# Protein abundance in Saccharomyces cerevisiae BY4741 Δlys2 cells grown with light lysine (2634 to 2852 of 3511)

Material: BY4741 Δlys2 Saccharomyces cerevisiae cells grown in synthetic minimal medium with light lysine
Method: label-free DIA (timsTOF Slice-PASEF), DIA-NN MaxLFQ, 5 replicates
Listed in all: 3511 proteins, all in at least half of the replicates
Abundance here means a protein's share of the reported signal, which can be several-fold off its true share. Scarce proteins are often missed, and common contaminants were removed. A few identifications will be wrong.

MNL1 – ER degradation-enhancing alpha-mannosidase-like protein 1 [P38888]  27 ppm, detected in 4 of 5
CMC1 – COX assembly mitochondrial protein [P36064]  27 ppm
NUP1 – Nucleoporin NUP1 [P20676]  27 ppm
YMR262W – Uncharacterized deoxyribonuclease YMR262W [P38430]  27 ppm
SPE4 – Spermine synthase SPE4 [Q12455]  27 ppm
INP52 – Polyphosphatidylinositol phosphatase INP52 [P50942]  27 ppm
SET3 – SET domain-containing protein 3 [P36124]  27 ppm
IES4 – Ino eighty subunit 4 [Q08561]  27 ppm
ELF1 – Transcription elongation factor 1 [P36053]  27 ppm
YCR090C – UPF0587 protein YCR090C [P25654]  26 ppm
MLP2 – Protein MLP2 [P40457]  26 ppm
SMC3 – Structural maintenance of chromosomes protein 3 [P47037]  26 ppm
TRM2 – tRNA (uracil(54)-C(5))-methyltransferase [P33753]  26 ppm
YJR154W – Uncharacterized protein YJR154W [P47181]  26 ppm
CSA1 – CDC5 pindle pole body anchor protein 1 [Q06616]  26 ppm
INA17 – Inner membrane assembly complex subunit 17 [Q02888]  26 ppm
MIL1 – Probable lipase MIL1 [P43564]  26 ppm
BCS1 – Mitochondrial chaperone BCS1 [P32839]  26 ppm
CAC2 – Chromatin assembly factor 1 subunit B [Q04199]  26 ppm
MSH3 – DNA mismatch repair protein MSH3 [P25336]  26 ppm
MRPL51 – Large ribosomal subunit protein mL43 [Q06090]  26 ppm, detected in 4 of 5
SKG3 – Protein SKG3 [Q06315]  26 ppm
AIM23 – Altered inheritance of mitochondria protein 23, mitochondrial [P47015]  26 ppm
GDE1 – Glycerophosphocholine phosphodiesterase GDE1 [Q02979]  26 ppm
YHR202W – Uncharacterized protein YHR202W [P38887]  26 ppm
MRPL24 – Large ribosomal subunit protein bL28m [P36525]  26 ppm
MRPL25 – Large ribosomal subunit protein mL59 [P23369]  26 ppm
HPR1 – THO complex subunit HPR1 [P17629]  26 ppm
CPR7 – Peptidyl-prolyl cis-trans isomerase CYP7 [P47103]  26 ppm
ALB1 – Ribosome biogenesis protein ALB1 [P47019]  26 ppm
CDC14 – Tyrosine-protein phosphatase CDC14 [Q00684]  26 ppm
GYP6 – GTPase-activating protein GYP6 [P32806]  26 ppm
CAF40 – Protein CAF40 [P53829]  26 ppm
PUF4 – Pumilio homology domain family member 4 [P25339]  26 ppm
YBR225W – Uncharacterized protein YBR225W [P38321]  26 ppm
PMD1 – Negative regulator of sporulation PMD1 [P32634]  26 ppm
ROM2 – RHO1 GDP-GTP exchange protein 2 [P51862]  26 ppm
YAP1802 – Clathrin coat assembly protein AP180B [P53309]  26 ppm
PAP2 – Poly(A) RNA polymerase protein 2 [P53632]  26 ppm
PDR16 – Phosphatidylinositol transfer protein PDR16 [P53860]  26 ppm
LOS1 – Exportin-T [P33418]  26 ppm
SIN4 – Mediator of RNA polymerase II transcription subunit 16 [P32259]  26 ppm
ANR2 – Uncharacterized protein ANR2 [P36090]  26 ppm
CLP1 – mRNA cleavage and polyadenylation factor CLP1 [Q08685]  26 ppm
ASK1 – DASH complex subunit ASK1 [P35734]  26 ppm
DMA2 – E3 ubiquitin-protein ligase DMA2 [P53924]  26 ppm
YSH1 – Endoribonuclease YSH1 [Q06224]  26 ppm
SKG1 – Suppressor of lethality of KEX2 GAS1 double null mutant protein 1 [P36169]  26 ppm
SLK19 – Kinetochore protein SLK19 [Q08581]  26 ppm
COG4 – Conserved oligomeric Golgi complex subunit 4 [Q06096]  26 ppm
PEX7 – Peroxisomal targeting signal 2 receptor [P39108]  26 ppm
BOI1 – BEM1-interacting protein 1 [P38041]  26 ppm
RNA15 – mRNA 3'-end-processing protein RNA15 [P25299]  26 ppm
ELP6 – Elongator complex protein 6 [Q04868]  26 ppm
HXT1 – Low-affinity glucose transporter HXT1 [P32465]  26 ppm
SAM37 – Sorting assembly machinery 37 kDa subunit [P50110]  26 ppm
RAD33 – DNA repair protein RAD33 [Q04231]  26 ppm
BNI5 – Bud neck protein 5 [P53890]  25 ppm
RPS25B/RPS25A – Small ribosomal subunit protein eS25B [P0C0T4]  25 ppm
DPP1 – Diacylglycerol pyrophosphate phosphatase 1 [Q05521]  25 ppm
KIC1 – Serine/threonine-protein kinase KIC1 [P38692]  25 ppm
MRE11 – Double-strand break repair protein MRE11 [P32829]  25 ppm, detected in 4 of 5
YBL086C – Uncharacterized protein YBL086C [P38177]  25 ppm
TRS65 – Trafficking protein particle complex II-specific subunit 65 [P32893]  25 ppm
PKP2 – [Pyruvate dehydrogenase (acetyl-transferring)] kinase 2, mitochondrial [P53170]  25 ppm
TDA3 – Putative oxidoreductase TDA3 [P38758]  25 ppm
TMA10 – Translation machinery-associated protein 10 [Q06177]  25 ppm
VAM6 – Vacuolar morphogenesis protein 6 [Q07468]  25 ppm
IRA2 – Inhibitory regulator protein IRA2 [P19158]  25 ppm
SOK1 – Protein SOK1 [P40317]  25 ppm
MLC2 – Myosin light chain 2 [Q06580]  25 ppm
HYM1 – Protein HYM1 [P32464]  25 ppm
OKP1 – Inner kinetochore subunit OKP1 [P53298]  25 ppm
PKP1 – [Pyruvate dehydrogenase (acetyl-transferring)] kinase 1, mitochondrial [P40530]  25 ppm
ATF2 – Alcohol O-acetyltransferase 2 [P53296]  25 ppm
PBN1 – Protein PBN1 [P25580]  25 ppm
YMR1 – Phosphoinositide 3-phosphatase [P47147]  25 ppm
LMO1 – ELMO family protein LMO1 [Q07799]  25 ppm
FRQ1 – Calcium-binding protein NCS-1 [Q06389]  25 ppm
NAT2 – Putative N-terminal acetyltransferase 2 [P37293]  25 ppm
HEM3 – Porphobilinogen deaminase [P28789]  25 ppm
AIM14 – Probable metalloreductase AIM14 [P53109]  25 ppm
RIM8 – pH-response regulator protein palF/RIM8 [P53179]  25 ppm
YML096W – Asparagine synthetase domain-containing protein YML096W [Q04489]  25 ppm
AIM25 – Altered inheritance rate of mitochondria protein 25 [P47140]  25 ppm
RMD9 – RNA-binding protein RMD9, mitochondrial [P53140]  25 ppm
RRP15 – Ribosomal RNA-processing protein 15 [Q06511]  25 ppm
RFC5 – Replication factor C subunit 5 [P38251]  25 ppm
SCT1 – Glycerol-3-phosphate O-acyltransferase 1 [P32784]  25 ppm
MRP49 – Large ribosomal subunit protein mL61 [P32388]  25 ppm
MRPL27 – Large ribosomal subunit protein mL41 [P36526]  25 ppm
GIS4 – Protein GIS4 [Q04233]  25 ppm
MED6 – Mediator of RNA polymerase II transcription subunit 6 [P38782]  25 ppm
YGR201C – Putative elongation factor 1 gamma homolog [P42936]  25 ppm
BEM1 – Bud emergence protein 1 [P29366]  25 ppm
RKM3 – Ribosomal lysine N-methyltransferase 3 [P38222]  25 ppm
PCT1 – Choline-phosphate cytidylyltransferase [P13259]  25 ppm
TRM11 – tRNA (guanine(10)-N(2))-methyltransferase [Q12463]  25 ppm
COG5 – Conserved oligomeric Golgi complex subunit 5 [P53951]  25 ppm
KIN2 – Serine/threonine-protein kinase KIN2 [P13186]  25 ppm
CUZ1 – CDC48-associated ubiquitin-like/zinc finger protein 1 [P53899]  25 ppm
YDR476C – Uncharacterized protein YDR476C [Q03362]  25 ppm
RPM2 – Ribonuclease P protein component, mitochondrial [Q02773]  25 ppm
FAP1 – FKBP12-associated protein 1 [P53971]  25 ppm
RNH70 – RNA exonuclease 1 [P53331]  25 ppm
PZF1 – Transcription factor IIIA [P39933]  25 ppm
CBP2 – Cytochrome B pre-mRNA-processing protein 2 [P03874]  25 ppm
HIR2 – Protein HIR2 [P32480]  25 ppm
UTP7 – U3 small nucleolar RNA-associated protein 7 [P40055]  25 ppm
DPH2 – 2-(3-amino-3-carboxypropyl)histidine synthase subunit 2 [P32461]  25 ppm
KSS1 – Mitogen-activated protein kinase KSS1 [P14681]  25 ppm
AIM3 – Altered inheritance of mitochondria protein 3 [P38266]  24 ppm
MIG1 – Regulatory protein MIG1 [P27705]  24 ppm
POL1 – DNA polymerase alpha catalytic subunit A [P13382]  24 ppm
POC4 – Proteasome chaperone 4 [Q12245]  24 ppm
BUG1 – Binder of USO1 and GRH1 protein 1 [Q12191]  24 ppm
ECM9 – Protein ECM9 [Q02202]  24 ppm
GLG2 – Glycogenin-2 [P47011]  24 ppm
YER010C – 4-hydroxy-4-methyl-2-oxoglutarate aldolase [P40011]  24 ppm
HSF1 – Heat shock transcription factor [P10961]  24 ppm
PGD1 – Mediator of RNA polymerase II transcription subunit 3 [P40356]  24 ppm
MRPS18 – Small ribosomal subunit protein uS11m [P42847]  24 ppm
TFC3 – Transcription factor tau 138 kDa subunit [P34111]  24 ppm
SET5 – Histone-lysine N-methyltransferase SET5 [P38890]  24 ppm
UFE1 – Syntaxin UFE1 [P41834]  24 ppm
NUF2 – Kinetochore protein NUF2 [P33895]  24 ppm
CSN12 – Cop9 signalosome complex subunit 12 [P47130]  24 ppm
LOT6 – NAD(P)H-dependent FMN reductase LOT6 [Q07923]  24 ppm
BCH2 – Protein BCH2 [P36122]  24 ppm
SUN4 – Probable secreted beta-glucosidase SUN4 [P53616]  24 ppm
TPT1 – tRNA 2'-phosphotransferase [Q12272]  24 ppm
LAA2 – Clathrin adapter accessory protein LAA2 [P32788]  24 ppm
CCE1 – Cruciform cutting endonuclease 1, mitochondrial [Q03702]  24 ppm
YIL077C – PUP1 protein homolog [P40508]  24 ppm
VHS2 – Protein VHS2 [P40463]  24 ppm
PBP2 – PAB1-binding protein 2 [P38151]  24 ppm
YML6 – Large ribosomal subunit protein uL4m [P51998]  24 ppm
YMR310C – Putative methyltransferase YMR310C [Q04867]  24 ppm
CFT1 – Protein CFT1 [Q06632]  24 ppm
MED4 – Mediator of RNA polymerase II transcription subunit 4 [Q12343]  24 ppm
STE18 – Guanine nucleotide-binding protein subunit gamma [P18852]  24 ppm
GCN5 – Histone acetyltransferase GCN5 [Q03330]  24 ppm
GLN3 – Nitrogen regulatory protein GLN3 [P18494]  24 ppm
ATG19 – Autophagy-related protein 19 [P35193]  24 ppm
HST2 – NAD-dependent protein deacetylase HST2 [P53686]  24 ppm
TRM112 – Multifunctional methyltransferase subunit TRM112 [P53738]  24 ppm
RSE1 – Pre-mRNA-splicing factor RSE1 [Q04693]  24 ppm
SDH6 – Succinate dehydrogenase assembly factor 1, mitochondrial [Q3E785]  24 ppm
YLR271W – Uncharacterized protein YLR271W [Q06152]  24 ppm
LAM5 – Membrane-anchored lipid-binding protein LAM5 [P43560]  24 ppm
SWC4 – SWR1-complex protein 4 [P53201]  24 ppm
CTR86 – Ataxin-10 homolog [P25355]  24 ppm
MET8 – Siroheme biosynthesis protein MET8 [P15807]  24 ppm
MHF2 – Inner kinetochore subunit MHF2 [Q3E829]  24 ppm
THP3 – Protein THP3 [Q12049]  24 ppm
USA1 – U1 SNP1-associating protein 1 [Q03714]  24 ppm
YHL017W – Uncharacterized membrane protein YHL071W [P38745]  24 ppm
MTF1 – Mitochondrial transcription factor 1 [P14908]  24 ppm
SYG1 – Protein SYG1 [P40528]  24 ppm
FTH1 – Iron transporter FTH1 [P38310]  24 ppm
ENB1 – Siderophore iron transporter ENB1 [Q08299]  24 ppm
FKH1 – Fork head protein homolog 1 [P40466]  24 ppm
VPS53 – Vacuolar protein sorting-associated protein 53 [P47061]  23 ppm
IES2 – Ino eighty subunit 2 [P40154]  23 ppm
PET191 – Mitochondrial protein PET191 [Q02772]  23 ppm
PHO90 – Low-affinity phosphate transporter PHO90 [P39535]  23 ppm
IDS2 – IME2-dependent-signaling protein [P46958]  23 ppm
BUD17 – Putative pyridoxal kinase BUD17 [P53727]  23 ppm
TFB2 – General transcription and DNA repair factor IIH subunit TFB2 [Q02939]  23 ppm
DCD1 – Deoxycytidylate deaminase [P06773]  23 ppm
DRN1 – CWF19-like protein DRN1 [P53255]  23 ppm
MRX1 – MIOREX complex component 1 [P40050]  23 ppm
BUR6 – Negative cofactor 2 complex subunit alpha [P40096]  23 ppm
ECT1 – Ethanolamine-phosphate cytidylyltransferase [P33412]  23 ppm
PBA1 – Proteasome chaperone 1 [Q05778]  23 ppm
MSN2 – Zinc finger protein MSN2 [P33748]  23 ppm
YEL043W – Uncharacterized protein YEL043W [P32618]  23 ppm
OCA2 – Tyrosine-protein phosphatase-like protein OCA2 [P53949]  23 ppm
DEP1 – Transcriptional regulatory protein DEP1 [P31385]  23 ppm
GIS1 – Transcriptional activator/repressor GIS1 [Q03833]  23 ppm
MET18 – DNA repair/transcription protein MET18/MMS19 [P40469]  23 ppm
HNT2 – Bis(5'-adenosyl)-triphosphatase [P49775]  23 ppm
HER1 – HMG2-induced ER-remodeling protein 1 [Q12276]  23 ppm
RSR1 – Ras-related protein RSR1 [P13856]  23 ppm
YNR040W – Uncharacterized protein YNR040W [P53736]  23 ppm
PUT1 – Proline dehydrogenase, mitochondrial [P09368]  23 ppm
PLB2 – Lysophospholipase 2 [Q03674]  23 ppm
CST26 – 2-acyl-1-lysophosphatidylinositol acyltransferase [P38226]  23 ppm
VAC7 – Vacuolar segregation protein 7 [P53950]  23 ppm
MDS3 – Negative regulator of sporulation MDS3 [P53094]  23 ppm
KIN28 – Serine/threonine-protein kinase KIN28 [P06242]  23 ppm
COQ10 – Coenzyme Q-binding protein COQ10, mitochondrial [Q08058]  23 ppm
PTC4 – Protein phosphatase 2C homolog 4 [P38089]  23 ppm
TOR2 – Serine/threonine-protein kinase TOR2 [P32600]  23 ppm
VPS25 – Vacuolar protein-sorting-associated protein 25 [P47142]  23 ppm
YPK2 – Serine/threonine-protein kinase YPK2/YKR2 [P18961]  23 ppm
MYO4 – Myosin-4 [P32492]  23 ppm
MTC3 – Maintenance of telomere capping protein 3, mitochondrial [P53077]  23 ppm
AZF1 – Transcription factor AZF1 [P41696]  23 ppm
KCC4 – Probable serine/threonine-protein kinase KCC4 [P25389]  23 ppm
RPF1 – Ribosome production factor 1 [P38805]  23 ppm
SRB4 – Mediator of RNA polymerase II transcription subunit 17 [P32569]  23 ppm
EAF1 – Chromatin modification-related protein EAF1 [Q06337]  23 ppm
AAR2 – A1 cistron-splicing factor AAR2 [P32357]  23 ppm
VMS1 – tRNA endonuclease VMS1 [Q04311]  23 ppm
CTO1 – Cold tolerance protein 1 [P25616]  23 ppm
HAP2 – Transcriptional activator HAP2 [P06774]  22 ppm
SAD1 – Pre-mRNA-splicing factor SAD1 [P43589]  22 ppm
GID7 – GID complex subunit 7 [P25569]  22 ppm
TGL5 – Triacylglycerol lipase 5 [Q12043]  22 ppm
PDS5 – Sister chromatid cohesion protein PDS5 [Q04264]  22 ppm
YHR045W – Putative uncharacterized protein YHR045W [P38775]  22 ppm
ALG1 – Chitobiosyldiphosphodolichol beta-mannosyltransferase [P16661]  22 ppm
SFP1 – Transcription factor SFP1 [P32432]  22 ppm
SEC2 – Rab guanine nucleotide exchange factor SEC2 [P17065]  22 ppm
JAC1 – J-type co-chaperone JAC1, mitochondrial [P53193]  22 ppm, detected in 4 of 5
GTR1 – GTP-binding protein GTR1 [Q00582]  22 ppm
ASM4 – Nucleoporin ASM4 [Q05166]  22 ppm
GDH3 – NADP-specific glutamate dehydrogenase 2 [P39708]  22 ppm